## VIT_14s0060g02410 – ACB domain-containing protein in Vitis vinifera

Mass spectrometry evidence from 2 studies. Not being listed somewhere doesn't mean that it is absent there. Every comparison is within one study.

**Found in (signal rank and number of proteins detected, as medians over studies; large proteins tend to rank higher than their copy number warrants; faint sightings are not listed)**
- berry mesocarp — rank 680 of 1400 (1 study)
- leaf petiole (Vitis vinifera with Grapevine red blotch virus) — rank 1500 of 4000 (1 study)
- young leaf (Vitis vinifera with Grapevine red blotch virus) — rank 1300 of 2400 (1 study)
- young leaf — rank 1400 of 2400 (1 study)
- leaf petiole — rank 1900 of 3900 (1 study)
- leaf (Vitis vinifera with Grapevine red blotch virus) — rank 2000 of 3000 (1 study)

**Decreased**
- veraison vs pre-veraison — berry mesocarp of Niagara Rosada grapevine — 3x (n=3)
- post-veraison vs pre-veraison — berry mesocarp of Niagara Rosada grapevine — 5.9x (n=3)
- post-veraison vs veraison — berry mesocarp of Niagara Rosada grapevine — 1.7x (n=3)